== Newly secreted proteins in conditioned medium of human Kelly neuroblastoma cells [1-343 of 687] ==

Kelly is a MYCN-amplified human neuroblastoma cell line. The cells carried a non-targeting control siRNA and grew in normal serum-containing medium. Newly made proteins were pulse-labelled with heavy amino acids and a clickable amino-acid analogue, then captured from the conditioned medium by click chemistry. This separates proteins the cells released from the much larger pool of serum proteins in the medium.

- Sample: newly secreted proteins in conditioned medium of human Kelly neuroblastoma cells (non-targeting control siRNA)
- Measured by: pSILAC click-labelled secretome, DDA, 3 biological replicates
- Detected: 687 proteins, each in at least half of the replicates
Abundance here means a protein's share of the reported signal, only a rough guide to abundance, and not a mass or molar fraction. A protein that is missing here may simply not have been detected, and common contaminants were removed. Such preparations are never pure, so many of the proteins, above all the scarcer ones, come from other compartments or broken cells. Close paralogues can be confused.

gene	protein	abundance (%)	found_in	usual_location
CHGA	Chromogranin-A	23	3/3	secreted and cytoplasmic vesicle
IGFBP2	Insulin-like growth factor-binding protein 2	13	3/3	secreted
DBH	Dopamine beta-hydroxylase	6.9	3/3	cytoplasmic vesicle and secretory vesicle lumen
CHGB	Secretogranin-1	5.6	3/3	secreted
CPE	Carboxypeptidase E	4.7	3/3	cytoplasmic vesicle and secretory vesicle
CLSTN1	Calsyntenin-1	4.3	3/3	postsynaptic cell membrane and endoplasmic reticulum
SCG2	Secretogranin-2	3	3/3	secreted
IGFBPL1	Insulin-like growth factor-binding protein-like 1	2.4	3/3	secreted
SCG3	Secretogranin-3	2.4	3/3	cytoplasmic vesicle and secretory vesicle
MMP2	72 kDa type IV collagenase	2.3	3/3	secreted and extracellular space
FBLN1	Fibulin-1	2.1	3/3	secreted and extracellular space
CLSTN2	Calsyntenin-2	1.4	3/3	postsynaptic cell membrane and endoplasmic reticulum
APP	Amyloid-beta precursor protein	1.3	3/3	cell membrane and membrane
CLSTN3	Calsyntenin-3	1.1	3/3	postsynaptic cell membrane and endoplasmic reticulum
APOE	Apolipoprotein E	0.87	3/3	secreted and extracellular space
IGFBP4	Insulin-like growth factor-binding protein 4	0.83	3/3	secreted
GAPDH	Glyceraldehyde-3-phosphate dehydrogenase	0.82	3/3	cytoplasm and cytosol
SDF4	45 kDa calcium-binding protein	0.82	3/3	Golgi and cytoplasm
DNAJB11	DnaJ homolog subfamily B member 11	0.79	3/3	endoplasmic reticulum
FN1	Fibronectin	0.79	3/3	secreted and extracellular space
NUCB1	Nucleobindin-1	0.74	3/3	Golgi and cytoplasm
ACTB	Actin, cytoplasmic 1	0.72	3/3	cytoplasm and cytoskeleton
DAG1	Dystroglycan 1	0.61	3/3	secreted and extracellular space
COL6A1	Collagen alpha-1(VI) chain	0.58	3/3	secreted and extracellular space
TIMP2	Metalloproteinase inhibitor 2	0.53	3/3	secreted
PAM	Peptidyl-glycine alpha-amidating monooxygenase	0.49	3/3	cytoplasmic vesicle and secretory vesicle membrane
QSOX1	Sulfhydryl oxidase 1	0.48	3/3	Golgi and secreted
ENO1	Alpha-enolase	0.41	3/3	cytoplasm and cell membrane
NELL2	Protein kinase C-binding protein NELL2	0.39	3/3	secreted
PKM	Pyruvate kinase PKM	0.38	3/3	cytoplasm and nucleus
GAL	Galanin peptides	0.37	3/3	secreted
HSPA8	Heat shock cognate 71 kDa protein	0.36	3/3	cytoplasm and melanosome
DKK1	Dickkopf-related protein 1	0.35	3/3	secreted
SFRP1	Secreted frizzled-related protein 1	0.34	3/3	secreted
HSPA1B	Heat shock 70 kDa protein 1B	0.33	3/3	cytoplasm and cytoskeleton
COL4A2	Collagen alpha-2(IV) chain	0.33	3/3	secreted and extracellular space
CST3	Cystatin-C	0.32	3/3	secreted
SCG5	Neuroendocrine protein 7B2	0.3	3/3	secreted
COCH	Cochlin	0.29	3/3	secreted and extracellular space
HNRNPA2B1	Heterogeneous nuclear ribonucleoproteins A2/B1	0.25	3/3	nucleus and nucleoplasm
VGF	Neurosecretory protein VGF	0.24	3/3	secreted and cytoplasmic vesicle
EMILIN1	EMILIN-1	0.23	3/3	secreted and extracellular space
TPI1	Triosephosphate isomerase	0.22	3/3	cytoplasm
LDHB	L-lactate dehydrogenase B chain	0.22	3/3	cytoplasm and mitochondrion
SPON1	Spondin-1	0.21	3/3	secreted and extracellular space
HSP90AA1	Heat shock protein HSP 90-alpha	0.21	3/3	nucleus and cytoplasm
PLTP	Phospholipid transfer protein	0.21	3/3	secreted and nucleus
PSAP	Prosaposin	0.2	3/3	lysosome and secreted
CARTPT	Cocaine- and amphetamine-regulated transcript protein	0.19	3/3	secreted
SFPQ	Splicing factor, proline- and glutamine-rich	0.16	3/3	nucleus and cytoplasm
LAMC1	Laminin subunit gamma-1	0.16	3/3	secreted and extracellular space
FMOD	Fibromodulin	0.15	3/3	secreted and extracellular space
VEGFA	Vascular endothelial growth factor A, long form	0.14	3/3	cytoplasm and nucleus
NFASC	Neurofascin	0.14	3/3	cell membrane and cell junction
YWHAE	14-3-3 protein epsilon	0.14	3/3	nucleus and cytoplasm
PTPRF	Receptor-type tyrosine-protein phosphatase F	0.14	3/3	membrane
FBN1	Fibrillin-1	0.14	3/3	secreted and extracellular space
SPARC	SPARC	0.14	3/3	secreted and extracellular space
TUBA1B	Tubulin alpha-1B chain	0.13	3/3	cytoplasm and cytoskeleton
NME1	Nucleoside diphosphate kinase A	0.13	3/3	cytoplasm and nucleus
STMN1	Stathmin	0.13	3/3	cytoplasm and cytoskeleton
UCHL1	Ubiquitin carboxyl-terminal hydrolase isozyme L1	0.13	3/3	cytoplasm and endoplasmic reticulum
MINPP1	Multiple inositol polyphosphate phosphatase 1	0.13	3/3	endoplasmic reticulum and secreted
ADAM10	Disintegrin and metalloproteinase domain-containing protein 10	0.12	3/3	cell membrane and Golgi
CLEC11A	C-type lectin domain family 11 member A	0.12	3/3	cytoplasm and secreted
FAM3C	Protein FAM3C	0.12	3/3	secreted and cytoplasmic vesicle
TIMP1	Metalloproteinase inhibitor 1	0.11	3/3	secreted
LAMA1	Laminin subunit alpha-1	0.11	3/3	secreted and extracellular space
DLK1	Protein delta homolog 1	0.11	3/3	membrane and cytoplasm
FSTL5	Follistatin-related protein 5	0.1	3/3	secreted
CDH2	Cadherin-2	0.1	3/3	cell membrane and sarcolemma
GRN	Progranulin	0.098	3/3	secreted and lysosome
EEF1A1	Elongation factor 1-alpha 1	0.097	3/3	cytoplasm and nucleus
GGH	Gamma-glutamyl hydrolase	0.095	3/3	secreted and extracellular space
SLIT3	Slit homolog 3 protein	0.093	3/3	secreted
YWHAZ	14-3-3 protein zeta/delta	0.092	3/3	cytoplasm and melanosome
LGMN	Legumain	0.09	3/3	lysosome
CFL1	Cofilin-1	0.09	3/3	nucleus and cytoplasm
ALDOA	Fructose-bisphosphate aldolase A	0.089	3/3	cytoplasm and myofibril
ACTN1	Alpha-actinin-1	0.082	3/3	cytoplasm and cytoskeleton
CCDC80	Coiled-coil domain-containing protein 80	0.08	3/3	secreted and extracellular space
APLP1	Amyloid beta precursor like protein 1	0.079	3/3	cell membrane and cytoplasm
GALNT2	Polypeptide N-acetylgalactosaminyltransferase 2	0.077	3/3	Golgi and secreted
FUBP1	Far upstream element-binding protein 1	0.075	3/3	nucleus
L1CAM	Neural cell adhesion molecule L1	0.075	3/3	cell membrane and cell projection
HSP90AB1	Heat shock protein HSP 90-beta	0.07	3/3	cytoplasm and melanosome
DDX17	Probable ATP-dependent RNA helicase DDX17	0.07	3/3	nucleus and nucleolus
PLAT	Tissue-type plasminogen activator	0.069	3/3	secreted and extracellular space
ADAMTS3	A disintegrin and metalloproteinase with thrombospondin motifs 3	0.068	3/3	secreted and extracellular space
VCP	Transitional endoplasmic reticulum ATPase	0.068	3/3	cytoplasm and cytosol
LAMA5	Laminin subunit alpha-5	0.068	3/3	secreted and extracellular space
ILF3	Interleukin enhancer-binding factor 3	0.067	3/3	nucleus and nucleolus
PFN1	Profilin-1	0.065	3/3	cytoplasm and cytoskeleton
YWHAQ	14-3-3 protein theta	0.064	3/3	cytoplasm
ATP6AP2	Renin receptor	0.063	3/3	endoplasmic reticulum and lysosome
STC2	Stanniocalcin-2	0.063	3/3	secreted
PXDN	Peroxidasin homolog	0.063	3/3	secreted and extracellular space
PGK1	Phosphoglycerate kinase 1	0.062	3/3	cytoplasm and cytosol
TUBB	Tubulin beta chain	0.061	3/3	cytoplasm and cytoskeleton
YWHAG	14-3-3 protein gamma	0.06	3/3	cytoplasm and cytosol
IGFBP5	Insulin-like growth factor-binding protein 5	0.059	3/3	secreted and cytoplasm
NELL1	Protein kinase C-binding protein NELL1	0.059	3/3	cytoplasm and nucleus
CLU	Clusterin	0.056	3/3	secreted and cytoplasm
ST13	Hsc70-interacting protein	0.056	3/3	cytoplasm
HSPA13	Heat shock 70 kDa protein 13	0.056	3/3	microsome and endoplasmic reticulum
SERPINF1	Pigment epithelium-derived factor	0.052	3/3	secreted and melanosome
NPM1	Nucleophosmin	0.052	3/3	nucleus and nucleolus
SEZ6L	Seizure 6-like protein	0.051	3/3	endoplasmic reticulum
SERPING1	Plasma protease C1 inhibitor	0.051	3/3	secreted
CHST11	Carbohydrate sulfotransferase 11	0.048	3/3	Golgi
CRISPLD1	Cysteine-rich secretory protein LCCL domain-containing 1	0.048	3/3	secreted
RBMX	RNA-binding motif protein, X chromosome	0.048	3/3	nucleus
HSPG2	Basement membrane-specific heparan sulfate proteoglycan core protein	0.048	3/3	secreted and extracellular space
EEF2	Elongation factor 2	0.047	3/3	cytoplasm and nucleus
LFNG	Beta-1,3-N-acetylglucosaminyltransferase lunatic fringe	0.047	3/3	Golgi
EIF5A	Eukaryotic translation initiation factor 5A-1	0.047	3/3	cytoplasm and nucleus
LAMB1	Laminin subunit beta-1	0.046	3/3	secreted and extracellular space
SEPTIN2	Septin-2	0.045	3/3	cytoplasm and cytoskeleton
QPCT	Glutaminyl-peptide cyclotransferase	0.044	3/3	secreted
PCOLCE2	Procollagen C-endopeptidase enhancer 2	0.044	3/3	secreted
FUS	RNA-binding protein FUS	0.044	3/3	nucleus
CDH11	Cadherin-11	0.044	3/3	cell membrane
FRZB	Secreted frizzled-related protein 3	0.043	3/3	secreted
DKK3	Dickkopf-related protein 3	0.042	3/3	secreted
FRAS1	Extracellular matrix organizing protein FRAS1	0.041	3/3	cell membrane
GLG1	Golgi apparatus protein 1	0.04	3/3	Golgi and cytoplasm
HNRNPD	Heterogeneous nuclear ribonucleoprotein D0	0.039	3/3	nucleus and cytoplasm
SPOCK1	Testican-1	0.038	3/3	secreted and extracellular space
HNRNPA1	Heterogeneous nuclear ribonucleoprotein A1	0.038	3/3	nucleus and cytoplasm
AEBP1	Adipocyte enhancer-binding protein 1	0.036	3/3	secreted and cytoplasm
SERPINE2	Glia-derived nexin	0.036	3/3	secreted and extracellular space
NCAN	Neurocan core protein	0.036	3/3	secreted
LOXL3	Lysyl oxidase homolog 3	0.035	3/3	secreted and extracellular space
METRNL	Meteorin-like protein	0.035	3/3	secreted
CRTAC1	Cartilage acidic protein 1	0.032	3/3	secreted and extracellular space
PTBP1	Polypyrimidine tract-binding protein 1	0.031	3/3	nucleus
RPLP2	Large ribosomal subunit protein P2	0.03	3/3	
SULF2	Extracellular sulfatase Sulf-2	0.03	3/3	endoplasmic reticulum and Golgi
CKB	Creatine kinase B-type	0.029	3/3	cytoplasm and cytosol
LMAN2	Vesicular integral-membrane protein VIP36	0.029	3/3	endoplasmic reticulum and Golgi
HNRNPK	Heterogeneous nuclear ribonucleoprotein K	0.029	3/3	cytoplasm and nucleus
VCL	Vinculin	0.028	3/3	cell membrane and cell junction
TKT	Transketolase	0.028	3/3	
LTBP4	Latent-transforming growth factor beta-binding protein 4	0.027	3/3	secreted and extracellular space
CHST14	Carbohydrate sulfotransferase 14	0.027	3/3	Golgi
TAC3	Tachykinin-3	0.026	3/3	secreted
PARK7	Parkinson disease protein 7	0.026	3/3	cell membrane and cytoplasm
DNAJB9	DnaJ homolog subfamily B member 9	0.026	3/3	endoplasmic reticulum
ADAMTS1	A disintegrin and metalloproteinase with thrombospondin motifs 1	0.025	3/3	secreted and extracellular space
FABP5	Fatty acid-binding protein 5	0.025	3/3	cytoplasm and nucleus
DSP	Desmoplakin	0.025	2/3	cell junction and desmosome
RBBP4	Histone-binding protein RBBP4	0.024	3/3	nucleus and chromosome
CNTN1	Contactin-1	0.024	3/3	cell membrane
SST	Somatostatin	0.024	3/3	secreted
STIP1	Stress-induced-phosphoprotein 1	0.024	3/3	cytoplasm and nucleus
H4C1	Histone H4	0.023	3/3	nucleus and chromosome
APLP2	Amyloid beta precursor like protein 2	0.023	3/3	cell membrane and nucleus
CALU	Calumenin	0.023	3/3	endoplasmic reticulum and Golgi
PARP1	Poly [ADP-ribose] polymerase 1	0.023	3/3	chromosome and nucleus
GDI2	Rab GDP dissociation inhibitor beta	0.023	3/3	cytoplasm and membrane
OLFM3	Noelin-3	0.023	3/3	secreted and synapse
FSTL1	Follistatin-related protein 1	0.022	3/3	secreted
SEMA7A	Semaphorin-7A	0.022	3/3	cell membrane
VCAN	Versican core protein	0.021	3/3	secreted and extracellular space
PGF	Placenta growth factor	0.021	3/3	secreted
KPNB1	Importin subunit beta-1	0.021	3/3	cytoplasm and nucleus
YWHAB	14-3-3 protein beta/alpha	0.021	3/3	cytoplasm and melanosome
ARF3	ADP-ribosylation factor 3	0.021	3/3	Golgi and cytoplasm
HMGB1	High mobility group protein B1	0.02	3/3	nucleus and chromosome
SEPTIN7	Septin-7	0.02	3/3	cytoplasm and chromosome
SMOC1	SPARC-related modular calcium-binding protein 1	0.02	3/3	secreted and extracellular space
H3C1	Histone H3.1	0.02	3/3	nucleus and chromosome
H2BC12	Histone H2B type 1-K	0.02	3/3	nucleus and chromosome
EWSR1	RNA-binding protein EWS	0.02	3/3	nucleus and cytoplasm
PSPC1	Paraspeckle component 1	0.019	3/3	nucleus and nucleolus
NUCB2	Nucleobindin-2	0.019	3/3	Golgi and membrane
OLFM1	Noelin	0.019	3/3	secreted and synapse
UNC5C	Netrin receptor UNC5C	0.019	3/3	cell membrane and cell surface
NACA	Nascent polypeptide-associated complex subunit alpha, muscle-specific form	0.018	3/3	cytoplasm and nucleus
CUTA	Protein CutA	0.018	3/3	
SCUBE1	Signal peptide, CUB and EGF-like domain-containing protein 1	0.018	3/3	secreted and cell membrane
PROS1	Vitamin K-dependent protein S	0.018	3/3	secreted
DSG2	Desmoglein-2	0.018	3/3	cell membrane and cell junction
GM2A	Ganglioside GM2 activator	0.018	3/3	lysosome
CTSL	Procathepsin L	0.017	3/3	lysosome and apical cell membrane
PCBP2	Poly(rC)-binding protein 2	0.017	3/3	nucleus and cytoplasm
MAPRE1	Microtubule-associated protein RP/EB family member 1	0.017	3/3	cytoplasm and cytoskeleton
HNRNPC	Heterogeneous nuclear ribonucleoproteins C1/C2	0.017	3/3	nucleus
FBLN2	Fibulin-2	0.016	3/3	secreted and extracellular space
EEF1D	Elongation factor 1-delta	0.016	3/3	nucleus
CPXM1	Probable carboxypeptidase X1	0.016	3/3	secreted
ENO2	Gamma-enolase	0.016	3/3	cytoplasm and cell membrane
NPY	Pro-neuropeptide Y	0.016	3/3	secreted and cytoplasmic vesicle
PSAT1	Phosphoserine aminotransferase	0.016	3/3	
PCBP1	Poly(rC)-binding protein 1	0.016	3/3	nucleus and cytoplasm
SEMA3F	Semaphorin-3F	0.016	3/3	secreted
TPM1	Tropomyosin alpha-1 chain	0.016	3/3	cytoplasm and cytoskeleton
GLA	Alpha-galactosidase A	0.016	3/3	lysosome
EEF1B2	Elongation factor 1-beta	0.015	3/3	
CTNNB1	Catenin beta-1	0.015	3/3	cytoplasm and nucleus
UBE2N	Ubiquitin-conjugating enzyme E2 N	0.015	3/3	nucleus and cytoplasm
NCAM1	Neural cell adhesion molecule 1	0.015	3/3	cell membrane and secreted
SF3B1	Splicing factor 3B subunit 1	0.015	3/3	nucleus
STC1	Stanniocalcin-1	0.015	3/3	secreted
ATP6AP1	V-type proton ATPase subunit S1	0.015	3/3	endoplasmic reticulum and cytoplasmic vesicle
NUDC	Nuclear migration protein nudC	0.015	3/3	cytoplasm and cytoskeleton
CLTC	Clathrin heavy chain 1	0.015	3/3	cytoplasmic vesicle membrane and membrane
SLC3A2	Amino acid transporter heavy chain SLC3A2	0.015	3/3	apical cell membrane and cell membrane
THBS3	Thrombospondin-3	0.014	3/3	
KIAA0319L	Dyslexia-associated protein KIAA0319-like protein	0.013	3/3	cytoplasmic granule membrane and Golgi
SRSF7	Serine/arginine-rich splicing factor 7	0.013	3/3	nucleus and cytoplasm
NME2	Nucleoside diphosphate kinase B	0.013	3/3	cytoplasm and cell projection
SERPINI1	Neuroserpin	0.013	3/3	secreted and cytoplasmic vesicle
G3BP1	Ras GTPase-activating protein-binding protein 1	0.013	3/3	cytoplasm and cytosol
EZR	Ezrin	0.013	3/3	apical cell membrane and cell projection
MXRA8	Matrix remodeling-associated protein 8	0.013	3/3	cell membrane and cell junction
HMGB2	High mobility group protein B2	0.013	3/3	nucleus and chromosome
TAGLN2	Transgelin-2	0.013	3/3	
CAP1	Adenylyl cyclase-associated protein 1	0.012	3/3	cell membrane
MFAP2	Microfibrillar-associated protein 2	0.012	3/3	secreted and extracellular space
SDCBP	Syntenin-1	0.012	3/3	cell junction and focal adhesion
VSTM2L	V-set and transmembrane domain-containing protein 2-like protein	0.012	3/3	
PCMT1	Protein-L-isoaspartate(D-aspartate) O-methyltransferase	0.012	3/3	cytoplasm and cytosol
SLIT2	Slit homolog 2 protein	0.012	3/3	secreted
VSTM2A	V-set and transmembrane domain-containing protein 2A	0.012	3/3	secreted
SRP9	Signal recognition particle 9 kDa protein	0.012	3/3	cytoplasm
IGSF3	Immunoglobulin superfamily member 3	0.011	3/3	membrane
ILF2	Interleukin enhancer-binding factor 2	0.011	3/3	nucleus and nucleolus
SF3A1	Splicing factor 3A subunit 1	0.011	3/3	nucleus
EXTL2	Exostosin-like 2	0.011	3/3	endoplasmic reticulum and secreted
PUF60	Poly(U)-binding-splicing factor PUF60	0.011	3/3	nucleus
EEF1G	Elongation factor 1-gamma	0.011	3/3	
SLIT1	Slit homolog 1 protein	0.011	3/3	secreted
BGN	Biglycan	0.011	3/3	secreted and extracellular space
DDX39B	Spliceosome RNA helicase DDX39B	0.011	3/3	nucleus and cytoplasm
U2AF2	Splicing factor U2AF 65 kDa subunit	0.01	3/3	nucleus
OAF	Out at first protein homolog	0.01	3/3	
COL1A1	Collagen alpha-1(I) chain	0.01	3/3	secreted and extracellular space
BTD	Biotinidase	0.01	3/3	secreted and extracellular space
AHCY	Adenosylhomocysteinase	0.01	3/3	cytoplasm and melanosome
YBX1	Y-box-binding protein 1	0.01	3/3	cytoplasm and nucleus
LUC7L2	Putative RNA-binding protein Luc7-like 2	0.0098	3/3	nucleus and nucleoplasm
DUT	Deoxyuridine 5'-triphosphate nucleotidohydrolase, mitochondrial	0.0098	3/3	nucleus and mitochondrion
LTBP1	Latent-transforming growth factor beta-binding protein 1	0.0097	3/3	secreted and extracellular space
SRSF1	Serine/arginine-rich splicing factor 1	0.0096	3/3	cytoplasm and nucleus
LDHA	L-lactate dehydrogenase A chain	0.0096	3/3	cytoplasm
ADAMTS4	A disintegrin and metalloproteinase with thrombospondin motifs 4	0.0096	3/3	secreted and extracellular space
SYNCRIP	Heterogeneous nuclear ribonucleoprotein Q	0.0095	3/3	cytoplasm and microsome
CTSF	Cathepsin F	0.0094	3/3	lysosome
LUC7L3	Luc7-like protein 3	0.0092	3/3	nucleus
PEBP1	Phosphatidylethanolamine-binding protein 1	0.0091	3/3	cytoplasm
PCOLCE	Procollagen C-endopeptidase enhancer 1	0.0091	3/3	secreted
CTSV	Cathepsin L2	0.0089	3/3	lysosome
NRP1	Neuropilin-1	0.0088	3/3	secreted and mitochondrion
COLEC11	Collectin-11	0.0088	3/3	secreted
SUB1	Activated RNA polymerase II transcriptional coactivator p15	0.0087	3/3	nucleus
SPTAN1	Spectrin alpha chain, non-erythrocytic 1	0.0086	3/3	cytoplasm and cytoskeleton
ANP32A	Acidic leucine-rich nuclear phosphoprotein 32 family member A	0.0085	3/3	nucleus and cytoplasm
PPA1	Inorganic pyrophosphatase	0.0084	3/3	cytoplasm
ADAMTSL2	ADAMTS-like protein 2	0.0083	3/3	secreted
GARS1	Glycine--tRNA ligase	0.0083	3/3	cytoplasm and cell projection
THBS2	Thrombospondin-2	0.0083	3/3	
MDH1	Malate dehydrogenase, cytoplasmic	0.0083	3/3	cytoplasm and cytosol
NONO	Non-POU domain-containing octamer-binding protein	0.0082	3/3	nucleus and nucleolus
B4GALT4	Beta-1,4-galactosyltransferase 4	0.0081	3/3	Golgi and secreted
CTSB	Cathepsin B	0.0081	3/3	lysosome and melanosome
LTBP3	Latent-transforming growth factor beta-binding protein 3	0.0081	3/3	secreted and extracellular space
CRISPLD2	Cysteine-rich secretory protein LCCL domain-containing 2	0.008	3/3	secreted
PAFAH1B1	Platelet-activating factor acetylhydrolase IB subunit beta	0.008	3/3	cytoplasm and cytoskeleton
SF3B4	Splicing factor 3B subunit 4	0.0079	3/3	nucleus
NAP1L1	Nucleosome assembly protein 1-like 1	0.0078	3/3	nucleus and melanosome
CTSC	Dipeptidyl peptidase 1	0.0077	3/3	lysosome
GPI	Glucose-6-phosphate isomerase	0.0077	3/3	cytoplasm and secreted
SNRPB	Small nuclear ribonucleoprotein-associated proteins B and B'	0.0076	3/3	cytoplasm and cytosol
ALCAM	CD166 antigen	0.0075	3/3	cell membrane and cell projection
RACK1	Small ribosomal subunit protein RACK1	0.0074	3/3	cell membrane and cytoplasm
CCT8	T-complex protein 1 subunit theta	0.0074	3/3	cytoplasm and cytoskeleton
GFRA1	GDNF family receptor alpha-1	0.007	3/3	cell membrane and Golgi
GRB2	Growth factor receptor-bound protein 2	0.007	3/3	nucleus and cytoplasm
TXNRD1	Thioredoxin reductase 1, cytoplasmic	0.007	3/3	cytoplasm and nucleus
OS9	Protein OS-9	0.007	3/3	endoplasmic reticulum
ADAM9	Disintegrin and metalloproteinase domain-containing protein 9	0.007	2/3	cell membrane and secreted
PRDX6	Peroxiredoxin-6	0.0069	3/3	cytoplasm and lysosome
SF1	Splicing factor 1	0.0068	3/3	nucleus
NECTIN1	Nectin-1	0.0067	3/3	cell membrane and cell junction
COL6A2	Collagen alpha-2(VI) chain	0.0066	3/3	secreted and extracellular space
ATRN	Attractin	0.0065	3/3	cell membrane and secreted
FKBP4	Peptidyl-prolyl cis-trans isomerase FKBP4	0.0064	3/3	cytoplasm and cytosol
RCC2	Protein RCC2	0.0062	3/3	nucleus and nucleolus
PGAM1	Phosphoglycerate mutase 1	0.0062	3/3	
TGFB1	Transforming growth factor beta-1 proprotein	0.0061	3/3	secreted and extracellular space
SF3B2	Splicing factor 3B subunit 2	0.006	3/3	nucleus
CTSA	Lysosomal protective protein	0.006	3/3	lysosome
PPM1L	Protein phosphatase 1L	0.006	3/3	membrane
BMP7	Bone morphogenetic protein 7	0.0059	3/3	secreted
CCT2	T-complex protein 1 subunit beta	0.0059	3/3	cytoplasm
UBE2V1	Ubiquitin-conjugating enzyme E2 variant 1	0.0058	3/3	nucleus
KPNA2	Importin subunit alpha-1	0.0058	3/3	cytoplasm and nucleus
UBQLN2	Ubiquilin-2	0.0057	3/3	cytoplasm and nucleus
PCNA	Proliferating cell nuclear antigen	0.0057	3/3	nucleus
TARS1	Threonine--tRNA ligase 1, cytoplasmic	0.0055	3/3	cytoplasm
PGD	6-phosphogluconate dehydrogenase, decarboxylating	0.0054	3/3	cytoplasm
CCT5	T-complex protein 1 subunit epsilon	0.0054	3/3	cytoplasm and cytoskeleton
GNB1	Guanine nucleotide-binding protein G(I)/G(S)/G(T) subunit beta-1	0.0054	3/3	
CHCHD2	Coiled-coil-helix-coiled-coil-helix domain-containing protein 2	0.0054	3/3	nucleus and mitochondrion
CCT6A	T-complex protein 1 subunit zeta	0.0053	3/3	cytoplasm
ACTN4	Alpha-actinin-4	0.0052	3/3	nucleus and cytoplasm
DDX42	ATP-dependent RNA helicase DDX42	0.0052	3/3	cytoplasm and nucleus
CILP2	Cartilage intermediate layer protein 2	0.0052	3/3	secreted and extracellular space
ERH	Enhancer of rudimentary homolog	0.0052	2/3	nucleus
RANBP1	Ran-specific GTPase-activating protein	0.0052	3/3	
EPHA7	Ephrin type-A receptor 7	0.0052	3/3	cell membrane
P4HB	Protein disulfide-isomerase	0.0051	3/3	endoplasmic reticulum and melanosome
PSPH	Phosphoserine phosphatase	0.005	3/3	cytoplasm and cytosol
CAND1	Cullin-associated NEDD8-dissociated protein 1	0.005	3/3	cytoplasm and nucleus
EFTUD2	116 kDa U5 small nuclear ribonucleoprotein component	0.0049	2/3	nucleus
PA2G4	Proliferation-associated protein 2G4	0.0049	3/3	cytoplasm and nucleus
BCAT1	Branched-chain-amino-acid aminotransferase, cytosolic	0.0048	3/3	cytoplasm
DPYSL2	Dihydropyrimidinase-related protein 2	0.0048	3/3	cytoplasm and cytosol
HSPA4	Heat shock 70 kDa protein 4	0.0048	3/3	cytoplasm
COL2A1	Collagen alpha-1(II) chain	0.0048	3/3	secreted and extracellular space
GAS6	Growth arrest-specific protein 6	0.0048	3/3	secreted
GDF15	Growth/differentiation factor 15	0.0047	3/3	secreted
NCL	Nucleolin	0.0047	3/3	nucleus and nucleolus
CHID1	Chitinase domain-containing protein 1	0.0047	3/3	secreted and lysosome
NRXN2	Neurexin-2	0.0047	3/3	presynaptic cell membrane
GDF6	Growth/differentiation factor 6	0.0046	3/3	secreted
RCN1	Reticulocalbin-1	0.0046	3/3	endoplasmic reticulum
CPVL	Probable serine carboxypeptidase CPVL	0.0046	3/3	
SPTBN1	Spectrin beta chain, non-erythrocytic 1	0.0046	3/3	cytoplasm and cytoskeleton
HNRNPDL	Heterogeneous nuclear ribonucleoprotein D-like	0.0045	2/3	nucleus and cytoplasm
GDI1	Rab GDP dissociation inhibitor alpha	0.0045	3/3	cytoplasm and Golgi
PPP1CA	Serine/threonine-protein phosphatase PP1-alpha catalytic subunit	0.0045	3/3	cytoplasm and nucleus
BUB3	Mitotic checkpoint protein BUB3	0.0044	3/3	nucleus and chromosome
SEMA3A	Semaphorin-3A	0.0042	3/3	secreted
DDX5	Probable ATP-dependent RNA helicase DDX5	0.0042	3/3	nucleus and nucleolus
GDF11	Growth/differentiation factor 11	0.0041	3/3	secreted
CBX3	Chromobox protein homolog 3	0.004	3/3	nucleus
PSMB1	Proteasome subunit beta type-1	0.004	3/3	cytoplasm and nucleus
NARS1	Asparagine--tRNA ligase, cytoplasmic	0.004	3/3	cytoplasm
NOMO2	BOS complex subunit NOMO2	0.004	3/3	endoplasmic reticulum
SEMA3E	Semaphorin-3E	0.0039	3/3	secreted
LOXL1	Lysyl oxidase homolog 1	0.0038	3/3	secreted and extracellular space

The list is led by cargo of dense-core secretory granules: chromogranin A, secretogranins 1, 2, 3 and 5, carboxypeptidase E, peptidylglycine alpha-amidating monooxygenase and dopamine beta-hydroxylase. Neuropeptides such as galanin, VGF and CART also appear, which fits the sympathoadrenal origin of neuroblastoma. Cytosolic proteins such as GAPDH, actin, enolase and HSP70 are also captured, probably from extracellular vesicles or leaked cell contents.